CL 78:5

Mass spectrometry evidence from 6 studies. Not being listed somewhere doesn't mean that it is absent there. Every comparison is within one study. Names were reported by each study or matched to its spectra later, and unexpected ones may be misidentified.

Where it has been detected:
• kidney (Mus musculus)	2 studies
• sciatic nerve (Mus musculus)	2 studies
• Huh7 cells (Homo sapiens)	1 study
• subcutaneous adipose tissue (Homo sapiens)	1 study
• skeletal muscle (Homo sapiens)	1 study
• muscle (Homo sapiens)	1 study
• blood plasma (Homo sapiens)	1 study
• retina (Mus musculus)	1 study
• blood plasma (Mus musculus)	1 study